Yars (Tyrosine--tRNA ligase), Rattus norvegicus

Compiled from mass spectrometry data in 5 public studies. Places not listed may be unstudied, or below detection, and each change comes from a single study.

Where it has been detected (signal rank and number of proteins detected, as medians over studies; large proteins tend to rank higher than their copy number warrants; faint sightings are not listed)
neurointermediate lobe of pituitary [rank 340 of 7800 (1 study)]
Sertoli cells [rank 440 of 4400 (1 study)]
spermatocytes [rank 460 of 4300 (1 study)]
spermatids [rank 530 of 4200 (1 study)]
left ventricle [rank 1100 of 5400 (1 study)]
right atrium [rank 1100 of 5700 (1 study)]
right ventricle [rank 1100 of 5300 (1 study)]
left atrium [rank 1100 of 5600 (1 study)]
liver microtissues [rank 510 of 880 (1 study)]

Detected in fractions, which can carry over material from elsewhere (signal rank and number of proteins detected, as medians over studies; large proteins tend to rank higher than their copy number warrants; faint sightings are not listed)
L6 myoblasts, membranes [rank 1100 of 6200 (1 study)]